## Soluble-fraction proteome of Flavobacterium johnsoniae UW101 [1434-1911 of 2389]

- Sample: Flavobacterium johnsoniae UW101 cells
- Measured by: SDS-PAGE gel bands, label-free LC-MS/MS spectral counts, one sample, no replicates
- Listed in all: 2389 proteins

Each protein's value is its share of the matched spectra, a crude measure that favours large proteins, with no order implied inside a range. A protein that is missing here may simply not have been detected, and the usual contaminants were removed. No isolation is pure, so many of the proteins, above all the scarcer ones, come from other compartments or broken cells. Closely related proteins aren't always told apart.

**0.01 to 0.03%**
anmK (Anhydro-N-acetylmuramic acid kinase); apt (Adenine phosphoribosyltransferase); argB (Acetylglutamate kinase); atpC (H+-transporting two-sector ATPase, delta/epsilon subunit); coaX (Type III pantothenate kinase); cobB (NAD-dependent protein deacylase); def (Peptide deformylase); Fjoh_0002 (HAD-superfamily hydrolase, subfamily IA, variant 3); Fjoh_0009 (2-keto-4-methylthiobutyrate aminotransferase); Fjoh_0056 (Transcriptional regulator, MerR family); Fjoh_0061 (Deoxyribodipyrimidine photo-lyase); Fjoh_0068 (DNA recombination protein RmuC); Fjoh_0083 (Periplasmic binding protein); Fjoh_0101 (DUF2892 domain-containing protein); Fjoh_0111 (Candidate beta-glycosyltransferase Glycosyltransferase family 2 protein); Fjoh_0118 (TonB-dependent receptor, plug); Fjoh_0144 (Uncharacterized protein); Fjoh_0185 (SusC-like TonB-dependent receptor); Fjoh_0189 (DUF3347 domain-containing protein); Fjoh_0193 (Thioesterase); Fjoh_0209 (Peptidase family S54, Rhomboid family protein); Fjoh_0270 (peptide-methionine (R)-S-oxide reductase); Fjoh_0287 (CDP-alcohol phosphatidyltransferase).
Fjoh_0303 (UDP-glycosyltransferase); Fjoh_0307 (Acylneuraminate cytidylyltransferase); Fjoh_0340 (Candidate alpha-glycosyltransferase Glycosyltransferase family 4); Fjoh_0346 (WavE lipopolysaccharide synthesis); Fjoh_0410 (Replication-associated recombination protein A); Fjoh_0456 (Chalcone isomerase domain-containing protein); Fjoh_0502 (Peptidase S45, penicillin amidase); Fjoh_0526 (FAD-dependent pyridine nucleotide-disulphide oxidoreductase); Fjoh_0558 (Peptidase, membrane zinc metallopeptidase, putative); Fjoh_0576 (Carboxypeptidase-like regulatory domain-containing protein); Fjoh_0591 (Multidrug efflux pump Tap); Fjoh_0604 (PKD domain containing protein); Fjoh_0627 (Uncharacterized protein); Fjoh_0635 (FAD dependent oxidoreductase); Fjoh_0652 (Cytosine-specific methyltransferase); Fjoh_0664 (Omega-amidase YafV); Fjoh_0673 (Transcriptional regulator, DeoR family); Fjoh_0692 (TIGR00266 family protein); Fjoh_0703 (Transcriptional regulator, TraR/DksA family); Fjoh_0716 (VWFA domain-containing protein); Fjoh_0719 (BatA-like protein); Fjoh_0720 (BatB-like protein); Fjoh_0725 (Succinylglutamate desuccinylase/aspartoacylase).
Fjoh_0740 (Arsenate reductase and related); Fjoh_0741 (YicC family protein); Fjoh_0746 (ADP-ribosylation/Crystallin J1); Fjoh_0749 (Appr-1-p processing domain protein); Fjoh_0753 (Uncharacterized protein); Fjoh_0756 (NUDIX hydrolase); Fjoh_0771 (Colicin V production protein); Fjoh_0812 (GumN family protein); Fjoh_0820 (Hypothetical lipoprotein); Fjoh_0829 (Candidate murein polymerase Glycosyltransferase family 51); Fjoh_0837 (TM2 domain containing protein+B7201); Fjoh_0846 (TPR repeat-containing protein); Fjoh_0850 (DNA mimic protein DMP19 C-terminal domain-containing protein); Fjoh_0884 (Metallophosphoesterase); Fjoh_0896 (Uncharacterized protein); Fjoh_0906 (Efflux transporter, RND family, MFP subunit); Fjoh_0907 (Transporter, hydrophobe/amphiphile efflux-1 (HAE1) family); Fjoh_0929 (FAD-dependent pyridine nucleotide-disulphide oxidoreductase); Fjoh_0937 (histidine kinase); Fjoh_0954 (DUF4836 family protein); Fjoh_0958 (Cytochrome c551/c552-like protein); Fjoh_0969 (Phospholipid/glycerol acyltransferase); Fjoh_0975 (Hypothetical lipoprotein).
Fjoh_0989 (1-acyl-sn-glycerol-3-phosphate acyltransferase); Fjoh_1001 (Methyltransferase type 11); Fjoh_1010 (Gas vesicle protein); Fjoh_1014 (7,8-dihydroneopterin aldolase); Fjoh_1019 (Sugar-phosphate isomerase, RpiB/LacA/LacB family); Fjoh_1032 (Glycosyl transferase family 2); Fjoh_1046 (Glycosyltransferase family 9); Fjoh_1119 (Ribulokinase); Fjoh_1122 (Aldose 1-epimerase); Fjoh_1183 (NADPH-dependent FMN reductase); Fjoh_1343 (Thioredoxin); Fjoh_1380 (Uncharacterized protein); Fjoh_1393 (Hypothetical lipoprotein); Fjoh_1401 (Candidate maltose phosphorylase Glycoside hydrolase family 65); Fjoh_1406 (RagB/SusD domain protein); Fjoh_1412 (Long-chain fatty acid transport protein); Fjoh_1439 (Uncharacterized protein); Fjoh_1464 (Surface antigen (D15)); Fjoh_1472 (BFN domain-containing protein); Fjoh_1484 (GLPGLI family protein); Fjoh_1508 (Methionine synthase); Fjoh_1538 (Single-stranded DNA-binding protein); Fjoh_1550 (Alpha-glycosyltransferase-like protein Glycosyltransferase family 4).
Fjoh_1554 (Cytidine deaminase); Fjoh_1555 (Type IX secretion system protein PorV domain-containing protein); Fjoh_1565 (Endonuclease/exonuclease/phosphatase); Fjoh_1566 (Candidate beta-glycosidase Glycoside hydrolase family 30); Fjoh_1591 (Histidine triad (HIT) protein); Fjoh_1596 (MOSC domain containing protein); Fjoh_1623 (Metallophosphoesterase); Fjoh_1671 (Outer membrane efflux protein); Fjoh_1721 (tRNA/rRNA methyltransferase (SpoU)); Fjoh_1732 (Transcriptional regulator, AraC family); Fjoh_1740 (Cyclic nucleotide-binding protein); Fjoh_1771 (CarboxypepD_reg-like domain-containing protein); Fjoh_1818 (Bifunctional deaminase-reductase domain protein); Fjoh_1852 (Arginase); Fjoh_1888 (Transcriptional regulator, BadM/Rrf2 family); Fjoh_1892 (Transcriptional regulator); Fjoh_1903 (Uncharacterized protein); Fjoh_1968 (Transcriptional regulator, XRE family); Fjoh_1994 (Short-chain dehydrogenase/reductase SDR); Fjoh_2011 (Alkyl hydroperoxide reductase/ Thiol specific antioxidant/ Mal allergen); Fjoh_2012 (Peptidase family M16 domain protein); Fjoh_2029 (Glucosamine-6-phosphate deaminase); Fjoh_2036 (Hypothetical lipoprotein).
Fjoh_2041 (Glycoside hydrolase family 92); Fjoh_2043 (SusC-like TonB-dependent receptor); Fjoh_2082 (Beta-glucuronidase); Fjoh_2105 (Beta-lactamase); Fjoh_2110 (Permease YjgP/YjgQ family protein); Fjoh_2137 (Anthranilate synthase component I and chorismate binding protein); Fjoh_2147 (Activator of Hsp90 ATPase 1 family protein); Fjoh_2175 (Thiamine diphosphokinase); Fjoh_2187 (NADPH-dependent FMN reductase); Fjoh_2204 (YdhG-like domain-containing protein); Fjoh_2234 (Uncharacterized protein); Fjoh_2276 (Hypothetical lipoprotein); Fjoh_2300 (Hypothetical lipoprotein); Fjoh_2304 (Peptidase M41 domain-containing protein); Fjoh_2320 (Ferritin, Dps family protein); Fjoh_2327 (Hypothetical lipoprotein); Fjoh_2380 (OsmC family protein); Fjoh_2392 (DUF4268 domain-containing protein); Fjoh_2406 (Candidate d-4,5 unsaturated beta-glycuronidase Glycoside hydrolase family 88); Fjoh_2420 (Hypothetical lipoprotein); Fjoh_2425 (Alpha-glycosyltransferase-like protein Glycosyltransferase family 4); Fjoh_2450 (Conserved hypothetical membrane protein); Fjoh_2480 (CBS domain and cyclic nucleotide-regulated nucleotidyltransferase).
Fjoh_2516 (Glycosyl transferase family 2); Fjoh_2552 (peptide-methionine (R)-S-oxide reductase); Fjoh_2586 (OsmC family protein); Fjoh_2593 (Candidate alpha-glycosidase Glycoside hydrolase family 13); Fjoh_2619 (PASTA domain containing protein); Fjoh_2623 (Rhodanese domain protein); Fjoh_2625 (Phage envelope protein-like protein); Fjoh_2640 (AAA ATPase, central domain protein); Fjoh_2687 (Conserved repeat domain protein); Fjoh_2716 (Uncharacterized conserved protein UCP028846); Fjoh_2779 (GCN5-related N-acetyltransferase); Fjoh_2792 (FAD-dependent pyridine nucleotide-disulphide oxidoreductase); Fjoh_2808 (DNA helicase RecQ); Fjoh_2833 (Transglutaminase); Fjoh_2844 (Glyoxalase); Fjoh_2865 (2-isopropylmalate synthase); Fjoh_2866 (Uncharacterized protein); Fjoh_2888 (VWA domain-containing protein); Fjoh_2892 (Hypothetical lipoprotein); Fjoh_2918 (DNA polymerase III subunit delta); Fjoh_2933 (DUF1697 domain-containing protein); Fjoh_2934 (SMI1/KNR4 family protein); Fjoh_2937 (Methyl-accepting chemotaxis protein).
Fjoh_2941 (Outer membrane efflux protein); Fjoh_2964 (Nuclear transport factor 2 family protein); Fjoh_2966 (UDP-glucose 4-epimerase); Fjoh_3111 (Candidate beta-glycosidase Glycoside hydrolase family 2); Fjoh_3133 (histidine kinase); Fjoh_3134 (Anti-sigma regulatory factor, serine/threonine protein kinase); Fjoh_3145 (HTH cro/C1-type domain-containing protein); Fjoh_3146 (YobI-like P-loop NTPase domain-containing protein); Fjoh_3184 (Carboxypeptidase regulatory-like domain-containing protein); Fjoh_3202 (histidine kinase); Fjoh_3216 (Roadblock/LAMTOR2 domain-containing protein); Fjoh_3217 (Cyclic nucleotide-binding protein); Fjoh_3266 (Type VI secretion system contractile sheath protein TssC); Fjoh_3299 (Transcriptional regulator, LysR family); Fjoh_3317 (Probable membrane transporter protein); Fjoh_3321 (3-ketoacyl-CoA thiolase); Fjoh_3351 (protein-glutamate methylesterase); Fjoh_3353 (Response regulator receiver protein); Fjoh_3379 (Uncharacterized protein); Fjoh_3383 (Alkyl hydroperoxide reductase/ Thiol specific antioxidant/ Mal allergen); Fjoh_3407 (GCN5-related N-acetyltransferase); Fjoh_3412 (Endonuclease/exonuclease/phosphatase domain-containing protein); Fjoh_3439 (GCN5-related N-acetyltransferase).
Fjoh_3445 (Helix-turn-helix domain protein); Fjoh_3466 (DUF4835 family protein); Fjoh_3469 (DNA uptake lipoprotein-like protein); Fjoh_3479 (Histidyl-tRNA synthetase); Fjoh_3490 (Pirin domain protein); Fjoh_3491 (OsmC family protein); Fjoh_3532 (Novel STAND NTPase 3 domain-containing protein); Fjoh_3555 (XRE family transcriptional regulator); Fjoh_3570 (Abasic site processing protein); Fjoh_3586 (Uncharacterized protein); Fjoh_3587 (PD-(D/E)XK nuclease superfamily protein); Fjoh_3607 (Uncharacterized protein); Fjoh_3615 (Antitoxin SocA-like Panacea domain-containing protein); Fjoh_3640 (Uncharacterized protein); Fjoh_3720 (Transcriptional regulator, XRE family); Fjoh_3807 (Methyltransferase type 12); Fjoh_3817 (Beta-lactamase); Fjoh_3841 (TonB-dependent transporter Oar-like beta-barrel domain-containing protein); Fjoh_3862 (histidine kinase); Fjoh_3874 (Candidate beta-xylosidase Glycoside hydrolase family 3); Fjoh_3881 (RagB/SusD domain protein); Fjoh_3908 (Ni/Fe-hydrogenase, b-type cytochrome subunit); Fjoh_3909 (Hydrogenase maturation protease).
Fjoh_3923 (YaiO beta-barrel domain-containing protein); Fjoh_3938 (NAD(P)-binding domain-containing protein); Fjoh_3939 (Trans-aconitate 2-methyltransferase); Fjoh_3941 (MEROPS peptidase family M16); Fjoh_3950 (OmpA/MotB domain protein); Fjoh_3954 (Helix-turn-helix-domain containing protein, AraC type); Fjoh_3976 (Two component transcriptional regulator, LytTR family); Fjoh_3986 (ABC transporter, ATPase subunit); Fjoh_4001 (Two component transcriptional regulator, LytTR family); Fjoh_4033 (GCN5-related N-acetyltransferase); Fjoh_4054 (Hemoglobin); Fjoh_4062 (Na+/H+ antiporter); Fjoh_4076 (Beta-hexosaminidase bacterial type N-terminal domain-containing protein); Fjoh_4083 (Candidate alpha-L-fucosidase Glycoside hydrolase family 95); Fjoh_4084 (Acetylxylan esterase); Fjoh_4088 (Polygalacturonase-like protein Glycoside hydrolase family 28); Fjoh_4090 (DUF6298 domain-containing protein); Fjoh_4098 (Pectin or pectate lyase-like protein Polysaccharide lyase family 1); Fjoh_4202 ((2Fe-2S)-binding domain protein); Fjoh_4207 (DUF1508 domain-containing protein); Fjoh_4232 (Sialate O-acetylesterase); Fjoh_4266 (Esterase/lipase-like protein); Fjoh_4281 (Uncharacterized protein).
Fjoh_4313 (Beta-ketoacyl-ACP synthase II); Fjoh_4322 (G:T/U mismatch-specific DNA glycosylase-like protein); Fjoh_4337 (Uncharacterized protein with a von Willebrand factor type A (VWA) domain-like protein); Fjoh_4367 (Uncharacterized protein); Fjoh_4430 (Candidate alpha-glycosidase Glycoside hydrolase family 31); Fjoh_4459 (Peptidase family S66); Fjoh_4466 (Thioredoxin family protein); Fjoh_4481 (DUF1349 domain-containing protein); Fjoh_4500 (SusC-like TonB-dependent receptor); Fjoh_4517 (16S rRNA (Guanine(966)-N(2))-methyltransferase RsmD); Fjoh_4521 (Two component transcriptional regulator, winged helix family); Fjoh_4541 (Allergen V5/Tpx-1 family protein); Fjoh_4581 (ABC transporter ATPase); Fjoh_4599 (Uncharacterized protein); Fjoh_4600 (Uncharacterized protein); Fjoh_4609 (GCN5-related N-acetyltransferase); Fjoh_4613 (NLP/P60 protein dipeptidyl peptidase VI); Fjoh_4634 (Rubredoxin-type Fe(Cys)4 protein); Fjoh_4638 (Molybdopterin synthase catalytic subunit); Fjoh_4674 (Two component transcriptional regulator, LytTR family); Fjoh_4679 (Uncharacterized protein); Fjoh_4687 (Arginase/agmatinase/formiminoglutamase); Fjoh_4690 (Activator of Hsp90 ATPase homologue 1/2-like C-terminal domain-containing protein).
Fjoh_4691 (NmrA family protein); Fjoh_4696 (Uncharacterized protein); Fjoh_4697 (Beta-lactamase); Fjoh_4715 (Sensory/regulatory protein RpfC); Fjoh_4720 (Hypothetical lipoprotein); Fjoh_4740 (ATPase involved in DNA repair); Fjoh_4747 (Prokaryotic RING finger family 4); Fjoh_4759 (DUF4251 domain-containing protein); Fjoh_4803 (Hypothetical lipoprotein); Fjoh_4892 (Anthranilate synthase, component II); Fjoh_4919 (Glyoxalase/bleomycin resistance protein/dioxygenase); Fjoh_4936 (histidine kinase); Fjoh_4943 (DUF4168 domain-containing protein); Fjoh_4963 (beta-glucosidase); Fjoh_4967 (Hypothetical lipoprotein); Fjoh_4978 (Hypothetical lipoprotein); Fjoh_5001 (ABC transporter related); Fjoh_5002 (Corrinoid adenosyltransferase); Fjoh_5038 (Uncharacterized protein); Fjoh_5046 (DEAD/DEAH box helicase domain protein); Fjoh_5056 (GCN5-related N-acetyltransferase); glgA (Glycogen synthase); greA (Transcription elongation factor GreA).
hisG (ATP phosphoribosyltransferase); kduI (4-deoxy-L-threo-5-hexosulose-uronate ketol-isomerase); kptA (Probable RNA 2'-phosphotransferase); leuB (3-isopropylmalate dehydrogenase); lgt (Phosphatidylglycerol--prolipoprotein diacylglyceryl transferase); lpxK (Tetraacyldisaccharide 4'-kinase); mgsA (Methylglyoxal synthase); murB (UDP-N-acetylenolpyruvoylglucosamine reductase); nadK (NAD kinase); panD (Aspartate 1-decarboxylase); pdxH (Pyridoxine/pyridoxamine 5'-phosphate oxidase); proC (Pyrroline-5-carboxylate reductase); purN (Phosphoribosylglycinamide formyltransferase); rbfA (Ribosome-binding factor A); remB (RemB); rimP (Ribosome maturation factor RimP); rpe (Ribulose-phosphate 3-epimerase); rplN (Large ribosomal subunit protein uL14); rplW (Large ribosomal subunit protein uL23); rpmC (Large ribosomal subunit protein uL29); rpmD (Large ribosomal subunit protein uL30); rpmI (Large ribosomal subunit protein bL35); rpsS (Small ribosomal subunit protein uS19).
sprE (SprE); surE (5'-nucleotidase SurE); trhO (tRNA uridine(34) hydroxylase); trmH (tRNA (guanosine(18)-2'-O)-methyltransferase); truA (tRNA pseudouridine synthase A); ung (Uracil-DNA glycosylase); uppP (Undecaprenyl-diphosphatase).

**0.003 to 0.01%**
aroQ (3-dehydroquinate dehydratase); atpF (ATP synthase subunit b); dtd (D-aminoacyl-tRNA deacylase); engB (Probable GTP-binding protein EngB); Fjoh_0003 (Impact N-terminal domain-containing protein); Fjoh_0021 (Transcriptional regulator, AsnC family); Fjoh_0046 (YdjC family protein); Fjoh_0107 (Putative beta-lactamase-inhibitor-like PepSY-like domain-containing protein); Fjoh_0117 (Hypothetical lipoprotein); Fjoh_0133 (DUF493 family protein); Fjoh_0134 (Esterase/lipase-like protein); Fjoh_0224 (Bacterial Pleckstrin homology domain-containing protein); Fjoh_0267 (thioredoxin-dependent peroxiredoxin); Fjoh_0302 (Membrane bound O-acyl transferase, MBOAT family protein); Fjoh_0321 (Methyltransferase type 12); Fjoh_0325 (ABC transporter related); Fjoh_0334 (DegT/DnrJ/EryC1/StrS aminotransferase); Fjoh_0341 (Candidate alpha-glycosyltransferase Glycosyltransferase family 4); Fjoh_0348 (Cupin domain-containing protein); Fjoh_0451 (SprT-like domain-containing protein); Fjoh_0481 (DUF4256 domain-containing protein); Fjoh_0498 (Beta-lactamase peptidase family S12); Fjoh_0516 (Aminotransferase); Fjoh_0517 (prephenate dehydratase); Fjoh_0554 (Candidate GDP-Man: lipid-phosphate beta-mannosyltransferase Glycosyltransferase family 2); Fjoh_0560 (histidine kinase); Fjoh_0685 (Uncharacterized protein); Fjoh_0689 (Peptidase family S33); Fjoh_0709 (Glutamate dehydrogenase).
Fjoh_0737 (50S ribosomal protein L27); Fjoh_0767 (Phenylalanyl-tRNA synthetase subunit alpha); Fjoh_0770 (Uncharacterized protein); Fjoh_0773 (Sialate O-acetylesterase domain-containing protein); Fjoh_0814 (8-amino-7-oxononanoate synthase); Fjoh_0843 (Magnesium transporter MgtE); Fjoh_0885 (Outer membrane protein beta-barrel domain-containing protein); Fjoh_0897 (Ankyrin); Fjoh_0908 (RND efflux system, outer membrane lipoprotein, NodT family); Fjoh_0935 (Uncharacterized protein); Fjoh_1093 (Beta-ketoacyl synthase); Fjoh_1174 (DUF2480 family protein); Fjoh_1175 (MIP18 family-like domain-containing protein); Fjoh_1257 (Alpha-ketoglutarate decarboxylase); Fjoh_1261 (Major facilitator superfamily MFS_1); Fjoh_1303 (RNP-1 like RNA-binding protein); Fjoh_1306 (3-isopropylmalate dehydratase small subunit); Fjoh_1332 (Two component, sigma54 specific, transcriptional regulator, Fis family); Fjoh_1338 (SnoaL-like domain-containing protein); Fjoh_1395 (phosphoglycolate phosphatase); Fjoh_1396 (HI0933 family protein); Fjoh_1397 (Glycerophosphoryl diester phosphodiesterase); Fjoh_1457 (Cell shape-determining protein MreC); Fjoh_1469 (2TM domain-containing protein); Fjoh_1485 (Hypothetical lipoprotein); Fjoh_1493 (Peptidase family S33); Fjoh_1495 (OsmC family protein); Fjoh_1580 (Phosphopantetheinyl transferase-like protein); Fjoh_1672 (Efflux transporter, RND family, MFP subunit).
Fjoh_1731 (DUF983 domain-containing protein); Fjoh_1733 (YceI family protein); Fjoh_1758 (ApaG domain protein); Fjoh_1759 (Type 9 secretion system plug protein N-terminal domain-containing protein); Fjoh_1768 (dipeptidase E); Fjoh_1805 (Peptidoglycan glycosyltransferase); Fjoh_1861 (Phosphatidate phosphatase APP1 catalytic domain-containing protein); Fjoh_1862 (Diacylglycerol kinase, catalytic region); Fjoh_1864 (DUF1761 domain-containing protein); Fjoh_1876 (HTH cro/C1-type domain-containing protein); Fjoh_1889 (TPM domain-containing protein); Fjoh_1907 (Hypothetical lipoprotein); Fjoh_1912 (1-aminocyclopropane-1-carboxylate deaminase-like protein); Fjoh_2019 (histidine kinase); Fjoh_2034 (Glycosidase); Fjoh_2120 (Uncharacterized protein); Fjoh_2126 (KAP P-loop domain protein); Fjoh_2150 (Secretion system C-terminal sorting domain-containing protein); Fjoh_2155 (Uncharacterized protein); Fjoh_2163 (TraB/GumN family protein); Fjoh_2218 (Uncharacterized protein); Fjoh_2239 (4-diphosphocytidyl-2C-methyl-D-erythritol synthase); Fjoh_2294 (Phenazine biosynthesis protein PhzF family); Fjoh_2328 (Uncharacterized protein); Fjoh_2354 (Uncharacterized protein); Fjoh_2431 (SusC-like TonB-dependent receptor); Fjoh_2453 (TIGR02757 family protein); Fjoh_2486 (Pentapeptide repeat protein); Fjoh_2498 (Outer membrane protein beta-barrel domain-containing protein).
Fjoh_2499 (Hypothetical lipoprotein); Fjoh_2506 (DUF1003 domain-containing protein); Fjoh_2510 (Hypothetical lipoprotein); Fjoh_2514 (Nucleotide-diphospho-sugar transferase); Fjoh_2547 (Transcriptional regulator); Fjoh_2614 (Uncharacterized protein); Fjoh_2717 (ROK family protein); Fjoh_2733 (Outer membrane efflux protein); Fjoh_2740 (DNA-(Apurinic or apyrimidinic site) lyase / endonuclease III); Fjoh_2828 (Activator of Hsp90 ATPase 1 family protein); Fjoh_2830 (DUF2200 domain-containing protein); Fjoh_2838 (Translation initiation factor 1 (eIF-1/SUI1)); Fjoh_2861 (Acetolactate synthase small subunit); Fjoh_2880 (Two component transcriptional regulator, winged helix family); Fjoh_2887 (DUF4846 domain-containing protein); Fjoh_2893 (RagB/SusD domain protein); Fjoh_2910 (DUF4258 domain-containing protein); Fjoh_2929 (ATP binding protein); Fjoh_2945 (RNA polymerase sigma factor); Fjoh_2976 (Uncharacterized protein); Fjoh_3057 (Multi-ubiquitin domain-containing protein); Fjoh_3098 (Hydrolase of the alpha/beta superfamily-like protein); Fjoh_3113 (non-reducing end alpha-L-arabinofuranosidase); Fjoh_3114 (Polygalacturonase-like protein Glycoside hydrolase family 28); Fjoh_3120 (histidine kinase); Fjoh_3199 (L,D-transpeptidase catalytic domain); Fjoh_3229 (Two component transcriptional regulator, LytTR family); Fjoh_3241 (Nucleoside phosphorylase-like protein); Fjoh_3294 (Cyclic nucleotide-binding protein).
Fjoh_3310 (GCN5-related N-acetyltransferase); Fjoh_3343 (Leucine-rich repeat domain-containing protein); Fjoh_3535 (ATP-binding protein); Fjoh_3573 (DUF4393 domain-containing protein); Fjoh_3584 (Uncharacterized protein); Fjoh_3592 (Bacteroides conjugative transposon integrase-like protein); Fjoh_3635 (Lipoprotein); Fjoh_3736 (Alpha/beta hydrolase fold protein); Fjoh_3805 (Candidate alpha-glycosidase Glycoside hydrolase family 97); Fjoh_3810 (3-oxoacyl-[acyl-carrier-protein] synthase 1); Fjoh_3868 (cellulase); Fjoh_3878 (Candidate bifunctional acetylxylan esterase/feruloyl esterase Carbohydrate esterase family 1/carbohydrate esterase family 6); Fjoh_3997 (Cyclic nucleotide-binding protein); Fjoh_4051 (PKD domain containing protein); Fjoh_4061 (Copper resistance protein CopD); Fjoh_4101 (Alpha-L-rhamnosidase-like protein Glycoside hydrolase family 106); Fjoh_4105 (Alpha-L-rhamnosidase-like protein Glycoside hydrolase family 78); Fjoh_4130 (RND efflux system, outer membrane lipoprotein, NodT family); Fjoh_4137 (Carboxymethylenebutenolidase); Fjoh_4138 (Transcriptional regulator, GntR family); Fjoh_4142 (Pyridoxal phosphate homeostasis protein); Fjoh_4145 (Redoxin domain protein); Fjoh_4249 (Candidate beta-xylosidase/alpha-L-arabinofuranosidase Glycoside hydrolase family 43); Fjoh_4263 (Short-chain dehydrogenase/reductase SDR); Fjoh_4288 (Uncharacterized protein); Fjoh_4332 (DUF6377 domain-containing protein); Fjoh_4342 (Heat shock protein DnaJ domain protein); Fjoh_4365 (Histone H1); Fjoh_4402 (Cl-channel, voltage-gated family protein).
Fjoh_4478 (Lipoprotein); Fjoh_4484 (Efflux transporter, RND family, MFP subunit); Fjoh_4505 (Acyl carrier protein phosphodiesterase); Fjoh_4511 (Aminopeptidase); Fjoh_4544 (Uncharacterized protein); Fjoh_4628 (Two component transcriptional regulator, LuxR family); Fjoh_4666 (Phosphoesterase); Fjoh_4689 (Beta-hydroxyacyl-(Acyl-carrier-protein) dehydratase, FabA/FabZ); Fjoh_4722 (Uncharacterized protein); Fjoh_4777 (Sensor of ECF-type sigma factor); Fjoh_4870 (Rhodanese domain protein); Fjoh_4875 (Uncharacterized protein); Fjoh_4897 (Gamma-glutamylcyclotransferase AIG2-like domain-containing protein); Fjoh_4898 (Nitrilase/cyanide hydratase and apolipoprotein N-acyltransferase); Fjoh_4901 (Transcriptional regulator, TetR family); Fjoh_4934 (T9SS type B sorting domain-containing protein); Fjoh_4955 (4-O-beta-D-mannosyl-D-glucose phosphorylase); Fjoh_4985 (HPt domain-containing protein); Fjoh_5035 (von Willebrand factor, type A); Fjoh_5041 (GCN5-related N-acetyltransferase); frr (Ribosome-recycling factor); gldC (GldC); mraZ (Transcriptional regulator MraZ); rsfS (Ribosomal silencing factor RsfS); tdk (Thymidine kinase); tilS (tRNA(Ile)-lysidine synthase); trpF (N-(5'-phosphoribosyl)anthranilate isomerase).